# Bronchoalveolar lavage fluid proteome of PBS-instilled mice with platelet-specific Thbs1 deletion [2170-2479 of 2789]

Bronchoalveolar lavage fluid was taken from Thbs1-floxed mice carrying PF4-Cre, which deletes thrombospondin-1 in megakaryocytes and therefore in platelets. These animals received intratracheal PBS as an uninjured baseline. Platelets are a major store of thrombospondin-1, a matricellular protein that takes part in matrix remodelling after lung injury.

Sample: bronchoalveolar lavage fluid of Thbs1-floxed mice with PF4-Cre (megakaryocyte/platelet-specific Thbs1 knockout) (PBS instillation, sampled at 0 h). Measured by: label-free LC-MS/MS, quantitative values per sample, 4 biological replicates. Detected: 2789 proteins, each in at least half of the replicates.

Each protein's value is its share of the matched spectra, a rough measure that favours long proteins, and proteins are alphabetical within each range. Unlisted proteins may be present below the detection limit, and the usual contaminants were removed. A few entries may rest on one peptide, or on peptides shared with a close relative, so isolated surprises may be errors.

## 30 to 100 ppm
Symbol,Protein
Abcf3,ATP-binding cassette sub-family F member 3
Abcg1,ATP-binding cassette sub-family G member 1
Abi1,Abl interactor 1
Acads,"Short-chain specific acyl-CoA dehydrogenase, mitochondrial"
Acox1,Peroxisomal acyl-coenzyme A oxidase 1
Actr10,Actin-related protein 10
Acy1,Aminoacylase-1
Ado,2-aminoethanethiol dioxygenase
Adpgk,ADP-dependent glucokinase
Adprh,ADP-ribosylhydrolase ARH1
Afdn,Afadin
Aga,N(4)-(beta-N-acetylglucosaminyl)-L-asparaginase
Agfg2,Arf-GAP domain and FG repeat-containing protein 2
Aldh18a1,Delta-1-pyrroline-5-carboxylate synthase
Ank3,Ankyrin-3
Ankmy2,Ankyrin repeat and MYND domain-containing protein 2
Apcs,Serum amyloid P-component
Apoa2,Apolipoprotein A-II
Aprt,Adenine phosphoribosyltransferase
Arhgap44,Rho GTPase-activating protein 44
Arih2,E3 ubiquitin-protein ligase ARIH2
Arl1,ADP-ribosylation factor-like protein 1
Aspa,Aspartoacylase
Ass1,Argininosuccinate synthase
Atg16l1,Autophagy-related protein 16-1
Atg3,Ubiquitin-like-conjugating enzyme ATG3
Atp6v1c2,V-type proton ATPase subunit C 2
Atp8a1,Phospholipid-transporting ATPase IA
Bag5,BAG family molecular chaperone regulator 5
Bax,Apoptosis regulator BAX
Bcan,Brevican core protein
Bcap29,B-cell receptor-associated protein 29
Bcas3,BCAS3 microtubule associated cell migration factor
Bclaf1,Bcl-2-associated transcription factor 1
Bmp3,Bone morphogenetic protein 3
Bpifa2,BPI fold-containing family A member 2
Brcc3,Lys-63-specific deubiquitinase BRCC36
Bsg,Basigin
Btf3l4,Transcription factor BTF3 homolog 4
Casp1,Caspase-1
Cbx1,Chromobox protein homolog 1
Cbx5,Chromobox protein homolog 5
Ccar2,Cell cycle and apoptosis regulator protein 2
Ccdc39,Coiled-coil domain-containing protein 39
Ccdc93,Coiled-coil domain-containing protein 93
Ccl9,C-C motif chemokine 9
Ccz1,Vacuolar fusion protein CCZ1 homolog
Cd55,"Complement decay-accelerating factor, GPI-anchored"
Cdkn1b,Cyclin-dependent kinase inhibitor 1B
Cetn2,Centrin-2
Chkb,Choline/ethanolamine kinase
Chmp1a,Charged multivesicular body protein 1a
Cluap1,Clusterin-associated protein 1
Cops7a,COP9 signalosome complex subunit 7a
Coro7,Coronin-7
Creld2,Protein disulfide isomerase Creld2
Crym,Ketimine reductase mu-crystallin
Csnk1a1,Casein kinase I isoform alpha
Ctnnb1,Catenin beta-1
Ctsl,Procathepsin L
Cyp20a1,Cytochrome P450 20A1
Dbi,Acyl-CoA-binding protein
Dcaf8,DDB1- and CUL4-associated factor 8
Dctn4,Dynactin subunit 4
Dctn6,Dynactin subunit 6
Dennd10,DENN domain-containing protein 10
Dhcr24,Delta(24)-sterol reductase
Dhcr7,7-dehydrocholesterol reductase
Dhfr,Dihydrofolate reductase
Dhrs1,Dehydrogenase/reductase SDR family member 1
Dhrs7,Dehydrogenase/reductase SDR family member 7
Dmbt1,Scavenger receptor cysteine-rich domain-containing protein DMBT1
Dnaaf3,Dynein axonemal assembly factor 3
Dnajb1,DnaJ homolog subfamily B member 1
Dock1,Dedicator of cytokinesis protein 1
Dock7,Dedicator of cytokinesis protein 7
Dpm1,Dolichol-phosphate mannosyltransferase subunit 1
Dtd2,D-aminoacyl-tRNA deacylase 2
Dynlt1,Dynein light chain Tctex-type 1
Efhc1,EF-hand domain-containing protein 1
Eif3j1,Eukaryotic translation initiation factor 3 subunit J-A
Eif6,Eukaryotic translation initiation factor 6
Elp1,Elongator complex protein 1
Emb,Embigin
Epb41,Protein 4.1
Epb41l1,Band 4.1-like protein 1
Epha7,Ephrin type-A receptor 7
Eps15,Epidermal growth factor receptor substrate 15
Ero1a,ERO1-like protein alpha
Exoc1,Exocyst complex component 1
Exoc4,Exocyst complex component 4
Faah,Fatty-acid amide hydrolase 1
Fam107b,Protein FAM107B
Fam114a1,Protein Noxp20
Fam114a2,Protein FAM114A2
Fkbp15,FK506-binding protein 15
Fkbp2,Peptidyl-prolyl cis-trans isomerase FKBP2
Flad1,FAD synthase
Fmnl1,Formin-like protein 1
Fmo1,Flavin-containing monooxygenase 1
Fmo5,Flavin-containing monooxygenase 5
Fxr1,RNA-binding protein FXR1
G3bp2,Ras GTPase-activating protein-binding protein 2
Gab1,GRB2-associated-binding protein 1
Gale,UDP-glucose 4-epimerase
Git2,ARF GTPase-activating protein GIT2
Glrx,Glutaredoxin-1
Gne,Bifunctional UDP-N-acetylglucosamine 2-epimerase/N-acetylmannosamine kinase
Golm1,Golgi membrane protein 1
Gosr2,Golgi SNAP receptor complex member 2
Gpc4,Glypican-4
Grb7,Growth factor receptor-bound protein 7
H2-Aa,"H-2 class II histocompatibility antigen, A-U alpha chain"
H2ax,Histone H2AX
Hbs1l,HBS1-like protein
Hcfc1,Host cell factor 1
Hcls1,Hematopoietic lineage cell-specific protein
Hdgfl2,Hepatoma-derived growth factor-related protein 2
Hebp1,Heme-binding protein 1
Herc4,Probable E3 ubiquitin-protein ligase HERC4
Hexa,Beta-hexosaminidase subunit alpha
Hmga1,High mobility group protein HMG-I/HMG-Y
Hmgcs1,"Hydroxymethylglutaryl-CoA synthase, cytoplasmic"
Hnrnpa0,Heterogeneous nuclear ribonucleoprotein A0
Icoslg,ICOS ligand
Ift122,Intraflagellar transport protein 122 homolog
Ift25,Intraflagellar transport protein 25 homolog
Igfbp7,Insulin-like growth factor-binding protein 7
Il16,Pro-interleukin-16
Ilvbl,2-hydroxyacyl-CoA lyase 2
Inpp1,Inositol polyphosphate 1-phosphatase
Inpp5f,Phosphatidylinositide phosphatase SAC2
Ipo11,Importin-11
Ipo4,Importin-4
Irf3,Interferon regulatory factor 3
Isg15,Ubiquitin-like protein ISG15
Itga3,Integrin alpha-3
Itpr3,"Inositol 1,4,5-trisphosphate-gated calcium channel ITPR3"
Kctd12,BTB/POZ domain-containing protein KCTD12
Khdrbs1,"KH domain-containing, RNA-binding, signal transduction-associated protein 1"
Kif13a,Kinesin-like protein KIF13A
Kif1c,Kinesin-like protein KIF1C
Klk8,Kallikrein-8
Kpna3,Importin subunit alpha-4
Larp4b,La-related protein 4B
Lhpp,Phospholysine phosphohistidine inorganic pyrophosphate phosphatase
Lin7c,Protein lin-7 homolog C
Lmnb2,Lamin-B2
Lpcat1,Lysophosphatidylcholine acyltransferase 1
Lypla1,Acyl-protein thioesterase 1
Magoh,Protein mago nashi homolog
Man2a1,Alpha-mannosidase 2
Map3k20,Mitogen-activated protein kinase kinase kinase 20
Map7,Ensconsin
Mcam,Cell surface glycoprotein MUC18
Mcts1,Malignant T-cell-amplified sequence 1
Mertk,Tyrosine-protein kinase Mer
Mfap4,Microfibril-associated glycoprotein 4
Mindy2,Ubiquitin carboxyl-terminal hydrolase MINDY-2
Minpp1,Multiple inositol polyphosphate phosphatase 1
Mme,Neprilysin
Mmut,"Methylmalonyl-CoA mutase, mitochondrial"
Moxd2,DBH-like monooxygenase protein 2
Mpc1,Mitochondrial pyruvate carrier 1
Mphosph10,U3 small nucleolar ribonucleoprotein protein MPP10
Mpst,3-mercaptopyruvate sulfurtransferase
Mta2,Metastasis-associated protein MTA2
Mtch2,Mitochondrial carrier homolog 2
Mtdh,Protein LYRIC
Mvk,Mevalonate kinase
Myo5b,Unconventional myosin-Vb
Naa10,N-alpha-acetyltransferase 10
Nadk2,"NAD kinase 2, mitochondrial"
Ndufs4,"NADH dehydrogenase [ubiquinone] iron-sulfur protein 4, mitochondrial"
Nectin3,Nectin-3
Neo1,Neogenin
Nln,"Neurolysin, mitochondrial"
Nme3,Nucleoside diphosphate kinase 3
Nmi,N-myc-interactor
Nop2,28S rRNA (cytosine-C(5))-methyltransferase
Nt5c3a,Cytosolic 5'-nucleotidase 3A
Nudcd2,NudC domain-containing protein 2
Nudcd3,NudC domain-containing protein 3
Nudt4,Diphosphoinositol polyphosphate phosphohydrolase 2
Oard1,ADP-ribose glycohydrolase OARD1
Ogfr,Opioid growth factor receptor
Osbpl2,Oxysterol-binding protein-related protein 2
P03976,Ig kappa chain V-II region 17S29.1
Pafah2,"Platelet-activating factor acetylhydrolase 2, cytoplasmic"
Paox,Peroxisomal N(1)-acetyl-spermine/spermidine oxidase
Parp1,Poly [ADP-ribose] polymerase 1
Parp3,Protein mono-ADP-ribosyltransferase PARP3
Pcyt2,Ethanolamine-phosphate cytidylyltransferase
Pdpk1,3-phosphoinositide-dependent protein kinase 1
Pecam1,Platelet endothelial cell adhesion molecule
Pef1,Peflin
Pes1,Pescadillo homolog
Phactr4,Phosphatase and actin regulator 4
Phf5a,PHD finger-like domain-containing protein 5A
Pigt,GPI-anchor transamidase component PIGT
Pik3ca,"Phosphatidylinositol 4,5-bisphosphate 3-kinase catalytic subunit alpha isoform"
Pip4k2a,Phosphatidylinositol 5-phosphate 4-kinase type-2 alpha
Plbd2,Putative phospholipase B-like 2
Plcg2,"1-phosphatidylinositol 4,5-bisphosphate phosphodiesterase gamma-2"
Pmpca,Mitochondrial-processing peptidase subunit alpha
Porcn,Protein-serine O-palmitoleoyltransferase porcupine
Ppm1f,Protein phosphatase 1F
Ppm1h,Protein phosphatase 1H
Ppme1,Protein phosphatase methylesterase 1
Ppp1r11,E3 ubiquitin-protein ligase PPP1R11
Ppp1r2,Protein phosphatase inhibitor 2
Prkci,Protein kinase C iota type
Prkcz,Protein kinase C zeta type
Prpsap1,Phosphoribosyl pyrophosphate synthase-associated protein 1
Prrc2c,Protein PRRC2C
Prxl2a,Peroxiredoxin-like 2A
Psme4,Proteasome activator complex subunit 4
Psmg1,Proteasome assembly chaperone 1
Ptpn1,Tyrosine-protein phosphatase non-receptor type 1
Ptpn12,Tyrosine-protein phosphatase non-receptor type 12
Ptpn13,Tyrosine-protein phosphatase non-receptor type 13
Q3UST5,UPF0764 protein C16orf89 homolog
Qtrt2,Queuine tRNA-ribosyltransferase accessory subunit 2
Rab32,Ras-related protein Rab-32
Rabggtb,Geranylgeranyl transferase type-2 subunit beta
Ralbp1,RalA-binding protein 1
Rap1gap,Rap1 GTPase-activating protein 1
Rbm25,RNA-binding protein 25
Rbm8a,RNA-binding protein 8A
Retnla,Resistin-like alpha
Retnlg,Resistin-like gamma
Rnf123,E3 ubiquitin-protein ligase RNF123
Rpe,Ribulose-phosphate 3-epimerase
Rrs1,Ribosome biogenesis regulatory protein homolog
Rsph1,Radial spoke head 1 homolog
RtcA,RNA 3'-terminal phosphate cyclase
Rtkn,Rhotekin
Sbp,Prostatic spermine-binding protein
Selenoo,"Protein adenylyltransferase SelO, mitochondrial"
Sephs1,"Selenide, water dikinase 1"
Sf3a1,Splicing factor 3A subunit 1
Sfxn1,Sideroflexin-1
Sgpl1,Sphingosine-1-phosphate lyase 1
Sh3bgrl,Adapter Sh3bgrl
Sh3bgrl2,SH3 domain-binding glutamic acid-rich-like protein 2
Sh3glb1,Endophilin-B1
Shc1,SHC-transforming protein 1
Slc12a2,Solute carrier family 12 member 2
Slc25a13,"Electrogenic aspartate/glutamate antiporter SLC25A13, mitochondrial"
Slc25a20,Mitochondrial carnitine/acylcarnitine carrier protein
Slc39a7,Zinc transporter SLC39A7
Slc44a4,Choline transporter-like protein 4
Smap,Small acidic protein
Smc3,Structural maintenance of chromosomes protein 3
Snrnp200,U5 small nuclear ribonucleoprotein 200 kDa helicase
Snrpd2,Small nuclear ribonucleoprotein Sm D2
Snx18,Sorting nexin-18
Snx33,Sorting nexin-33
Snx9,Sorting nexin-9
Son,Protein SON
sp.OVAL.CHICK.,
sp.SPG1.STRSG,
sp.TRFL.HUMAN.,
Srsf7,Serine/arginine-rich splicing factor 7
Ssh3,Protein phosphatase Slingshot homolog 3
Stim1,Stromal interaction molecule 1
Strn4,Striatin-4
Stx7,Syntaxin-7
Suox,"Sulfite oxidase, mitochondrial"
Syk,Tyrosine-protein kinase SYK
Tbc1d15,TBC1 domain family member 15
Tbc1d23,TBC1 domain family member 23
Tg,Thyroglobulin
Thumpd3,tRNA (guanine(6)-N(2))-methyltransferase THUMP3
Tigar,"Fructose-2,6-bisphosphatase TIGAR"
Tm9sf3,Transmembrane 9 superfamily member 3
Tmed4,Transmembrane emp24 domain-containing protein 4
Tmem30a,Cell cycle control protein 50A
Tmod1,Tropomodulin-1
Tns3,Tensin-3
Tom1l2,TOM1-like protein 2
Tomm70,Mitochondrial import receptor subunit TOM70
Top1,DNA topoisomerase 1
Tpd52,Tumor protein D52
Tpd52l2,Tumor protein D54
Tradd,Tumor necrosis factor receptor type 1-associated DEATH domain protein
Tram1,Translocating chain-associated membrane protein 1
Trappc3,Trafficking protein particle complex subunit 3
Trappc6b,Trafficking protein particle complex subunit 6B
Trim28,Transcription intermediary factor 1-beta
Trip6,Thyroid receptor-interacting protein 6
Tsfm,"Elongation factor Ts, mitochondrial"
Ttc1,Tetratricopeptide repeat protein 1
Ttc39b,Tetratricopeptide repeat protein 39B
Ube4a,Ubiquitin conjugation factor E4 A
Ufl1,E3 UFM1-protein ligase 1
Unc13d,Protein unc-13 homolog D
Uqcr10,Cytochrome b-c1 complex subunit 9
Usp19,Ubiquitin carboxyl-terminal hydrolase 19
Usp8,Ubiquitin carboxyl-terminal hydrolase 8
Vapb,Vesicle-associated membrane protein-associated protein B
Vcam1,Vascular cell adhesion protein 1
Vipas39,Spermatogenesis-defective protein 39 homolog
Vps26b,Vacuolar protein sorting-associated protein 26B
Vps33b,Vacuolar protein sorting-associated protein 33B
Vps51,Vacuolar protein sorting-associated protein 51 homolog
Vta1,Vacuolar protein sorting-associated protein VTA1 homolog
Wwc1,Protein KIBRA
Wwc2,Protein WWC2
Ythdf3,YTH domain-containing family protein 3